Title: rsmC (Ribosomal RNA small subunit methyltransferase C) in Proteus mirabilis

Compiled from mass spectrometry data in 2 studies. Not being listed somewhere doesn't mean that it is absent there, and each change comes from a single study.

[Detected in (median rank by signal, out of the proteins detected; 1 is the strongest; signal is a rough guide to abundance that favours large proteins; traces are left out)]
* cultured cells — #970 of 1700 (1 study)
* biofilm (Proteus mirabilis with Enterococcus faecalis) — #3000 of 5000 (1 study)
* biofilm (Proteus mirabilis with Escherichia coli) — #3100 of 5300 (1 study)
* biofilm (Proteus mirabilis with Escherichia coli with Enterococcus faecalis) — #3300 of 5700 (1 study)